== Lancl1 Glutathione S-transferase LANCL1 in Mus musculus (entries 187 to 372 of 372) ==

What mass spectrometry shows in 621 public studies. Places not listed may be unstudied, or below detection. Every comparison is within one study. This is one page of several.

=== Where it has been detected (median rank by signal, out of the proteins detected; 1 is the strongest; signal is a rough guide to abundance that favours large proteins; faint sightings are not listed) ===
  GT1-7 cells  no. 2100 of 3700 (1 study)
  liver sinusoidal endothelial cells  no. 2800 of 6500 (1 study)
  brain endothelial cells  no. 2500 of 4900 (4 studies, 2100 to 3200)
  C2C12 myotubes  no. 2200 of 3800 (3 studies, 1900 to 2300)
  embryonic fibroblasts  no. 2900 of 6400 (17 studies, middle half 2600 to 3700)
  activated B cells  no. 3200 of 7800 (2 studies, 2300 to 4100)
  spleen B cells  no. 2800 of 5900 (2 studies, 2600 to 3000)
  primary myoblasts  no. 2800 of 6000 (1 study)
  lung adenocarcinoma cells  no. 2700 of 5500 (1 study)
  MH22a cells  no. 2900 of 6300 (1 study)
  B16-F10 cells  no. 3100 of 7400 (1 study)
  kidney tubules  no. 2900 of 6100 (2 studies, 2700 to 3100)
  glomerular endothelial cells  no. 2300 of 4000 (1 study)
  heart infarct border zone  no. 2000 of 2900 (1 study)
  kidney glomerulus  no. 3500 of 8800 (1 study)
  alveolar type 2 cells  no. 2300 of 3700 (1 study)
  glomerulus  no. 2400 of 4200 (3 studies, 1700 to 3300)
  bone marrow-derived macrophages  no. 3000 of 6300 (6 studies, 2400 to 4500)
  cytotoxic T cells  no. 3000 of 6600 (5 studies, 1900 to 4200)
  gastruloids  no. 2700 of 5000 (1 study)
  embryonic stem cells  no. 2700 of 5000 (21 studies, middle half 2300 to 3200)
  lung tumor  no. 2700 of 5000 (2 studies, 2600 to 2700)
  diaphragm  no. 3000 of 6100 (1 study)
  lung neutrophils  no. 2400 of 4000 (2 studies, 2200 to 2700)
  hematopoietic progenitor cells  no. 3100 of 6600 (1 study)
  cultured microglia  no. 3300 of 7000 (1 study)
  brown adipose tissue  no. 2700 of 4700 (7 studies, 1600 to 3300)
  primary hepatocytes  no. 2700 of 4900 (2 studies, 2200 to 3300)
  immortalized macrophages  no. 2700 of 4900 (1 study)
  granulosa cells  no. 2200 of 3200 (1 study)
  liver endothelial cells  no. 2500 of 4100 (1 study)
  bone marrow pro/pre-B cells  no. 2500 of 4200 (1 study)
  immortalized bone marrow-derived macrophages  no. 2800 of 5100 (3 studies, 1900 to 3000)
  Hoxb8-derived macrophages  no. 2800 of 5100 (2 studies, 2700 to 3000)
  pericytes  no. 2800 of 5000 (1 study)
  T-cell blasts  no. 2600 of 4100 (1 study)
  cortical neurons (Mus musculus with West Nile virus)  no. 2800 of 4800 (1 study)
  blood myeloid cells  no. 3100 of 6000 (1 study)
  spinal cord macrophages  no. 3700 of 8400 (1 study)
  γδT17 cells  no. 3200 of 6100 (1 study)
  lymph node T cells  no. 3400 of 7000 (1 study)
  RAW264.7 cells  no. 3000 of 5300 (3 studies, 2000 to 3500)
  LM3 cells  no. 3100 of 5800 (1 study)
  bone marrow neutrophils  no. 2700 of 4100 (2 studies, 2600 to 2700)
  MutuDC cells  no. 3400 of 6400 (1 study)
  mIMCD-3 cells  no. 3000 of 5100 (2 studies, 3000 to 3100)
  sublingual gland  no. 2700 of 3900 (1 study)
  intestine  no. 3400 of 6200 (2 studies, 2800 to 4000)
  fibroblasts  no. 3500 of 6400 (2 studies, 3200 to 3800)
  MIN6 cells  no. 3300 of 5600 (2 studies, 1800 to 4800)
  retinal progenitor cells  no. 3000 of 4700 (1 study)
  Hepa 1-6 cells  no. 3500 of 6100 (2 studies, 2800 to 4100)
  Th17 cells  no. 3500 of 6000 (1 study)
  preMegE bone marrow progenitors  no. 2900 of 4200 (1 study)
  activated splenocytes  no. 3300 of 5000 (1 study)
  J774A.1 cells  no. 3600 of 5900 (1 study)
  calvaria  no. 3100 of 4600 (1 study)
  colon epithelial cells  no. 4000 of 7300 (2 studies, 3400 to 4700)
  bEnd.3 cells  no. 3400 of 5300 (2 studies, 3400 to 3500)
  distal colon  no. 3700 of 6000 (1 study)
  small cell lung cancer cells  no. 3700 of 5700 (1 study)
  intestinal epithelial cells  no. 4200 of 7300 (1 study)
  pelvis  no. 3800 of 6100 (1 study)
  spinal cord neural stem cells  no. 3700 of 5400 (1 study)
  pancreatic cancer cells  no. 4300 of 7100 (1 study)
  proximal colon  no. 4000 of 5900 (1 study)
  forearm bone  no. 4200 of 6400 (1 study)
  E0771 cells  no. 4100 of 6000 (1 study)
  embryo head  no. 4700 of 7400 (1 study)
  ML-1 cells  no. 4800 of 7000 (1 study)

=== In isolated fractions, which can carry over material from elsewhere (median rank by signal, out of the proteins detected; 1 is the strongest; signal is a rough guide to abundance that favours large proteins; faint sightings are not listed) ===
  blood plasma, extracellular vesicles  no. 270 of 1500 (1 study)
  cerebral cortex, cytosol  no. 700 of 8200 (1 study)
  bone marrow, cytoplasm  no. 710 of 7300 (1 study)
  hippocampus, cytosol  no. 740 of 7800 (1 study)
  hippocampus, P2 membrane fraction  no. 460 of 2900 (1 study)
  hippocampus, synaptosomes  no. 720 of 4800 (5 studies, 450 to 1300)
  brain, myelin  no. 390 of 1300 (2 studies, 300 to 480)
  liver, cytoplasm  no. 880 of 6600 (1 study)
  hippocampus, soluble fraction  no. 420 of 1500 (1 study)
  cortical neuron neurites, neurites  no. 790 of 4500 (1 study)
  striatum synaptosomes, synaptosomes  no. 620 of 2500 (1 study)
  brain, synaptosomes  no. 520 of 1800 (1 study)
  cerebral cortex, synaptosomes  no. 1100 of 6400 (2 studies, 900 to 1200)
  cortical neuron soma, soma  no. 1000 of 5800 (1 study)
  brain, membranes  no. 890 of 4300 (2 studies, 730 to 1100)
  frontal cortex, synaptosomes  no. 770 of 2800 (1 study)
  gastrocnemius muscle, soluble fraction  no. 970 of 4300 (1 study)
  synaptosomes  no. 900 of 3000 (1 study)
  early differentiated embryonic stem cells, chromatin  no. 1100 of 4200 (1 study)
  brain and spinal cord, myelin  no. 1100 of 4400 (1 study)
  heart left ventricle, soluble fraction  no. 1300 of 5500 (1 study)
  inferior colliculus, synaptosome-enriched P2 fraction  no. 1200 of 4700 (1 study)
  lung, nuclear extract  no. 1500 of 7400 (1 study)
  brain, synaptoneurosomes  no. 1200 of 4300 (1 study)
  stem cells, chromatin  no. 1200 of 4300 (1 study)
  embryonic stem cells, chromatin  no. 1700 of 7900 (1 study)
  striatum, synaptosomes  no. 1800 of 7800 (1 study)
  cerebral cortex, synaptoneurosomes  no. 2300 of 8600 (1 study)
  bone marrow, membranes  no. 2500 of 8900 (1 study)

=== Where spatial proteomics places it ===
  cytoplasm  liver

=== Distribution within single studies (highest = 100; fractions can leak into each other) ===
  podocytes 100, mesangial cells 49, glomerular endothelial cells 28
  brain 100, liver 44, kidney 37
  thymus 100, spleen 76
  4-cell embryo 100, 8-cell embryo 99, MII oocytes 97, late 2-cell embryo 96, down to blastocyst 42
  BV-2 cells 100, microglia 73, cultured microglia 43
  brain 100, liver 43, kidney 34
  brain 100, skeletal muscle 59, heart 49, gonadal adipose tissue 28, down to kidney 17
  sciatic nerve 100, dorsal spinal cord 94, dorsal root ganglion 59, paw skin 49
  fractions of neural stem cells: cytosol 100, whole 46, nucleus 9
  fractions of 4T1 cells: small extracellular vesicles 100, 2800 g pellet 95, large extracellular vesicles 91, blebbisomes 37, down to motile vesicles 22

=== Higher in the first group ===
  trametinib plus nintedanib (3 days) vs untreated, in secreted proteins in concentrated culture supernatant of mouse 9091 pancreatic cancer cells: 4× (n=3)
  trametinib plus nintedanib (7 days) vs untreated, in secreted proteins in concentrated culture supernatant of mouse 9091 pancreatic cancer cells: 4.9× (n=3)
  rapamycin vs no rapamycin, both with anti-IgM + anti-CD40 + IL-4, in primary B cells from mouse lymph nodes, activated in culture: 1.5× (n=3)
  4 weeks vs 1 week of age, in brain of C57BL/6J mice: 1.9× (n=9)
  ZNG1 mutant vs wild type, both with Beng50, in cultured mouse cells with mutant ZNG1 vs cultured mouse cells with wild-type ZNG1: 1.8× (n=4)
  50 nM rapamycin (40 h) vs DMSO in control cells, in mouse EPP2 pancreatic cancer cells with doxycycline-induced Cas9: 1.6× (n=5)
  50 nM rapamycin (40 h) vs DMSO in Ctu1 knockout cells, in mouse EPP2 pancreatic cancer cells with doxycycline-induced Cas9: 1.8× (n=5)
  heterozygous Chchd10 mutant knock-in vs wild type, in heart tissue of mice: 1.3× (n=4)
  differentiated enterocyte-like state (Wnt inhibition with IWP-2) vs crypt-like state (Wnt stimulation with CHIR99021), in mini-gut organoids grown from mouse Lgr5+ intestinal stem cells in Matrigel: 1.9× (n=3)
  differentiated (Wnt inhibition, IWP-2) vs crypt-like (Wnt stimulation, CHIR99021), in mini-gut organoids grown in Matrigel from mouse Lgr5+ intestinal stem cells: 1.9× (n=3)
  Foxn1 overexpression vs GFP control, both in normoxia, in cultured mouse keratinocytes co-cultured with dermal fibroblasts: 1.5×
  NPLC0393 vs no NPLC0393, both with CCl4, in liver of male C57BL/6 mice: 1.3× (n=3)
  Ddx41 KI/KI knock-in vs wild type, in retina of mice: 1.7× (n=3)
  14-week-old vs 4-week-old females, in sciatic nerve of C57BL/6J mice: 1.8× (n=3)

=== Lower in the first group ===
  LPS + IL-4 stimulation vs naive, in primary B cells from mouse lymph nodes, activated in culture: 1.8× (n=3)
  activated vs naive, in primary B cells from mouse lymph nodes: 1.7× (n=3)
  LPS and IL-4 (24 h) vs naive, in CD19+ B cells sorted from lymph nodes of adult C57BL/6 mice: 1.6× (n=3)
  anti-CD40 + IL-4 (40 h) vs naive, in B cells purified from lymph nodes of adult C57BL/6 mice: 2.1× (n=3)
  anti-IgM (40 h) vs naive, in B cells purified from lymph nodes of adult C57BL/6 mice: 2.1× (n=3)
  anti-IgM + anti-CD40 (40 h) vs naive, in B cells purified from lymph nodes of adult C57BL/6 mice: 2.5× (n=3)
  anti-IgM + anti-CD40 + IL-4 (40 h) vs naive, in B cells purified from lymph nodes of adult C57BL/6 mice: 2.5× (n=3)
  anti-IgM + IL-4 (40 h) vs naive, in B cells purified from lymph nodes of adult C57BL/6 mice: 2.2× (n=3)
  blastocyst vs full-grown oocyte, in blastocysts from C57BL/6J female x PWK/PhJ male mice, cultured in vitro from 8-cell embryos vs full-grown oocytes of C57BL/6J female mice: 7.2× (n=2)
  Compound 27 Elovl1 inhibitor (5 days) vs vehicle, in cytoplasmic fraction of bone marrow cells from INR leukemic mice co-cultured with bone marrow endothelial cells: 1.6× (n=3)
  FOXK1 overexpression vs empty vector, both activated with CD3/CD28 for 24 h, in primary CD4+ T cells from mice transduced with a Foxk1 vector vs primary CD4+ T cells from mice transduced with an empty vector: 1.6× (n=4)
  CD3/CD28 activation for 24 h vs non-stimulated, empty vector, in primary CD4+ T cells from mice transduced with an empty vector: 1.6× (n=4)
  CD3/CD28 activation for 48 h vs non-stimulated, empty vector, in primary CD4+ T cells from mice transduced with an empty vector: 2.1× (n=4)
  CD3/CD28 stimulation for 48 h vs not stimulated, Foxk1 knockout, in CD8+ T cells from wild-type mice: 2× (n=4)
  DSS colitis day 10 vs healthy, in decellularized extracellular matrix of colon from mice: 2× (n=5)
  DSS colitis day 80 vs healthy, in decellularized extracellular matrix of colon from mice: 2.2× (n=5)
  wild-type C. rodentium-attached cells (6 dpi) vs uninfected, in EpCAM+ colonic epithelial cells sorted from distal colon of C57BL/6 mice: 2.1× (n=3)
  CRM12 C. rodentium-attached cells (6 dpi) vs uninfected, in EpCAM+ colonic epithelial cells sorted from distal colon of C57BL/6 mice: 1.9× (n=3)
  CYLD-deficient vs wild-type, day 3 of reprogramming, in mouse embryonic fibroblasts and early iPSC colonies during reprogramming with Yamanaka factors: 1.6× (n=3)
  CYLD-deficient vs wild-type, day 4 of reprogramming, in mouse embryonic fibroblasts and early iPSC colonies during reprogramming with Yamanaka factors: 1.6× (n=3)
  COX10 knockout vs wild type, in gastrocnemius muscle of adult male mice: 1.9× (n=3)
  48 h vs 0 h, in mouse embryonic stem cell-derived gastruloids: 1.6× (n=3)
  72 h vs 0 h, in mouse embryonic stem cell-derived gastruloids: 1.8× (n=3)
  Pam3CSK4 (100 ng/mL, 6 h) vs untreated, in immortalized bone-marrow-derived macrophages from mice: 2× (n=3)
  LPS (24 h) vs untreated, in immortalized mouse macrophages (wild type): 1.6× (n=3)
  wild-type Citrobacter rodentium infection vs uninfected, in intestinal epithelial cells isolated from the colon of mice: 1.5× (n=2)
  Mycobacterium tuberculosis infection (MOI 5, 24 h) vs uninfected, in J774.2 mouse macrophage cells: 2.8× (n=3)
  IL-4 and IL-33 vs untreated, in cultured primary mouse mast cells: 1.6× (n=4)
  osmotic stress (sucrose 450 mosm/L, 24 h) vs control medium, both mock transfected, in mouse embryonic fibroblast (MEF) cells: 1.6× (n=5)
  osmotic stress (sucrose 450 mosm/L, 24 h) vs control medium, both Bpgm knockdown, in mouse embryonic fibroblast (MEF) cells: 2.9× (n=5)
  smooth muscle-specific LRP1 knockout vs wild type, in superior mesenteric artery of 14-week-old mice: 1.6× (n=4)
  Pax6+/- mutant vs Pax6+/+ control, basal tears, in tears of adult female mice: 1.8× (n=5)
  human aromatase overexpression (AROM+) vs wild type, in testis of 11-month-old male mice: 2.1× (n=3)
  Mov10l1 conditional knockout vs littermate control, in testes of adult mice: 1.9× (n=5)
  NHWD870 (4 mg/kg, 3 weeks) vs untreated, in testis of six-week-old male C57 mice: 1.6× (n=3)

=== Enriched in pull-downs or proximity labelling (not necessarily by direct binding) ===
  doxycycline-induced V2 complementation vs no doxycycline, in BiCAP GFP-trap pull-downs of FAM134B1-Venus fragment complexes from C2C12 myotubes: 6.5× (n=4)
  FAM134B1/FAM134B2 complex pull-down vs uninduced control, in BiCAP GFP-trap pull-downs of FAM134B1-Venus fragment complexes from C2C12 myotubes: 4.2× (n=4)
  10 µM sterculic acid vs vehicle, no LPS, in streptavidin pull-downs of biotin-tetrazine clicked proteins from mouse DC2.4 dendritic cells: 2.7× (n=3)
  10 µM sterculic acid vs vehicle, both after 100 ng/mL LPS for 24 h, in streptavidin pull-downs of biotin-tetrazine clicked proteins from mouse DC2.4 dendritic cells: 2.7× (n=3)
  DBT antibody IP vs IgG IP, wild-type mice, in anti-DBT immunoprecipitates from heart lysates of mice: quantified only in DBT IP WT (n=3)
  APEX2 labeling vs APEX2-negative control, in streptavidin pull-downs from medial forebrain bundle of adult mice with APEX2 expressed in dopaminergic neurons: quantified only in MFB APEX2 (n=4)
  APEX2 labeling vs APEX2-negative control, in streptavidin pull-downs from ventral midbrain of adult mice with APEX2 expressed in dopaminergic neurons: quantified only in VM APEX2 (n=4)

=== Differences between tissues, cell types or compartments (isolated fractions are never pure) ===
  MoVes vs small EVs, in extracellular vesicles from mouse 4T1 breast cancer cells: 4× lower (n=3)
  MoVes vs large EVs, in extracellular vesicles from mouse 4T1 breast cancer cells: 4.6× lower (n=3)
  brain capillary fraction vs whole brain lysate, in Mus musculus: 3× lower (n=4)
  isolated brain endothelial cells vs full brain tissue, in Mus musculus: 5.2× lower (n=4)
  cerebellum vs frontal cortex, in Mus musculus: 1.6× lower (n=8)
  cTECs vs mTECs, in Mus musculus: 1.7× higher (n=3)
  distal vs proximal colon epithelium, in Mus musculus: 2× higher (n=4)
  dorsal spinal cord vs dorsal root ganglia, in Mus musculus: 1.6× higher (n=6)
  BFP-positive vs reporter-negative cells, in FACS-sorted cells from mouse embryonic stem cell-derived gastruloids: 1.7× lower (n=3)
  kidney vs brain, in Mus musculus: 2.7× lower (n=2)
  kidney vs brain, in Mus musculus: 3× lower (n=2)
  kidney vs liver, ZT7, in Mus musculus nuclear extract: 1.7× lower (n=3)
  liver vs brain, in Mus musculus: 2.3× lower (n=2)
  mesangial cells vs endothelial cells, in Mus musculus: 1.8× higher (n=5)
  nucleus vs whole cell input, in mouse neural stem cells: 4.4× lower (n=4)
  nucleus vs cytosol, in mouse neural stem cells: 9.1× lower (n=4)
  pDC vs cDC1, in Mus musculus: 3.8× higher (n=4)
  pDC vs cDC2, in Mus musculus: 1.5× higher (n=4)
  podocytes vs endothelial cells, in Mus musculus: 3.6× higher (n=5)